== Fam172a – Cotranscriptional regulator FAM172A in Mus musculus [E9QMA2] ==

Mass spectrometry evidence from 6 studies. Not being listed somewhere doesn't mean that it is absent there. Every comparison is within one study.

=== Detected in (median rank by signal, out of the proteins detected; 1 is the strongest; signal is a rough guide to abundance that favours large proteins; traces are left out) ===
bone marrow-derived macrophages | #3200 of 6100 (1 study)
Th2 cells | #4300 of 7100 (1 study)
B cells | #4800 of 7500 (1 study)
anterior presomitic mesoderm | #5400 of 7800 (1 study)
thalamus | #5900 of 8800 (1 study)

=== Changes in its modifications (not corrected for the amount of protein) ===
S54 phosphorylation (A0A286YCN2): high KCl (56 mM, 5 min) vs low KCl (5.6 mM, 5 min), in cultured hippocampal neurons from mouse embryos (DIV21): 1.9x higher (n=4)